Kelch repeat-containing protein 3 (KEL3), Saccharomyces cerevisiae [Q08979]

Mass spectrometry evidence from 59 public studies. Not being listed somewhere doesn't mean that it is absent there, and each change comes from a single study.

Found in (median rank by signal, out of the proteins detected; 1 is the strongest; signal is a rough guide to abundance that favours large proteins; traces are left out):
  cultured cells: no. 1300 of 3300 (55 studies, middle half 1100 to 1700)

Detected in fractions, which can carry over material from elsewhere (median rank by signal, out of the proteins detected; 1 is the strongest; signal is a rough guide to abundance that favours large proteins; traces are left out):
  cultured cells, 78,000 g pellet: no. 510 of 2800 (1 study)
  cultured cells, crude membranes: no. 660 of 3500 (1 study)
  cultured cells, soluble fraction: no. 530 of 2200 (2 studies, 400 to 660)
  cultured cells, nucleus: no. 1000 of 3400 (1 study)

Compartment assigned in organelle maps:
  cytosol: yeast cells

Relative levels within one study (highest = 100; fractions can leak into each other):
  fractions of cultured cells: ER membranes, Rtn1 immunoisolation 100, crude membranes 87, whole 57, carbonate-washed membranes 37
  fractions of cultured cells: 78,000 g pellet 100, cytosol 50, 24,000 g pellet 40, 1,000 g pellet 23, down to 6,000 g pellet 17

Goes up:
  42 °C for 30 min vs 25 °C, Hsf1-depleted Msn2/4-deleted cells, in Saccharomyces cerevisiae anchor-away strain cells: 1.5× (n=3)
  0.45 mM H2O2 (15 min) vs untreated, monosome fraction, in sucrose gradient fractions of formaldehyde-crosslinked cytoplasmic extracts from Saccharomyces cerevisiae BY4741 cells: 5.1× (n=4)
  10 mM 3-AT (15 min) vs untreated, monosome fraction, in sucrose gradient fractions of formaldehyde-crosslinked cytoplasmic extracts from Saccharomyces cerevisiae BY4741 cells: 6.3× (n=4)
  spe1 deletion vs wild type, both under 6 h nitrogen starvation, in Saccharomyces cerevisiae BY4741 yeast cells: 1.5× (n=4)
  PAN3 deletion vs wild type, in Saccharomyces cerevisiae cells: 1.6× (n=4)

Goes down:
  tunicamycin (4 h) vs untreated, in wild-type Saccharomyces cerevisiae cells grown in SCD medium: 1.6× (n=4)
  46 °C for 10 min vs 25 °C, in soluble fraction of Saccharomyces cerevisiae cultures: 2.1× (n=3)
  46 °C for 30 min vs 25 °C, in soluble fraction of Saccharomyces cerevisiae cultures: 29× (n=3)
  nitrogen limitation (C/N 50) vs carbon limitation, in Saccharomyces cerevisiae chemostat cultures at dilution rate 0.2 per hour: 1.4× (n=2)
  NatB catalytic subunit (naa20) knockout vs wild type, both in synthetic complete medium at 30 °C, in BY4741 yeast cells: 1.8× (n=4)
  Hsf1 depletion with Msn2/Msn4 deletion vs wild type, at 42 °C for 60 min, in Saccharomyces cerevisiae cells: 5.9× (n=3)
  2 ug/ml tunicamycin (3 h) vs untreated, in whole-cell homogenate of Saccharomyces cerevisiae (strain SSY122) cells grown in SCD medium: 1.5× (n=3)
  ethanol vs glucose as carbon source, wild type, in Saccharomyces cerevisiae cells: 2.3× (n=4)
  prior heat shock vs no heat shock, 1 h glucose starvation, in haploid Saccharomyces cerevisiae cells grown in SCD medium: 1.5× (n=4)

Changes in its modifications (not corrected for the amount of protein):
  S610 phosphorylation (Q08979): starvation vs exponential growth, in Saccharomyces cerevisiae BY4741 cells: 13× higher (n=2)